STAMBP (STAM binding protein), Sus scrofa

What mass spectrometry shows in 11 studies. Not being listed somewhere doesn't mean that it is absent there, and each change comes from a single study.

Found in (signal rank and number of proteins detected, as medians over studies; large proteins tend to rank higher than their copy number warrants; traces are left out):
caudate nucleus	no. 1400 of 5100 (1 study)
lung	no. 1800 of 6100 (1 study)
endometrium	no. 1800 of 5100 (1 study)
pancreatic ductal organoids	no. 2600 of 8300 (1 study)
pituitary gland	no. 2600 of 6400 (1 study)
lung	no. 2300 of 4600 (1 study)
pancreas	no. 3000 of 6500 (2 studies, 2200 to 3800)
ileum	no. 2100 of 3300 (1 study)
left ventricle	no. 2900 of 5000 (1 study)
right atrium	no. 3000 of 5200 (1 study)
left atrium	no. 3100 of 5200 (1 study)
right ventricle	no. 3000 of 5000 (1 study)
liver	no. 3500 of 5600 (1 study)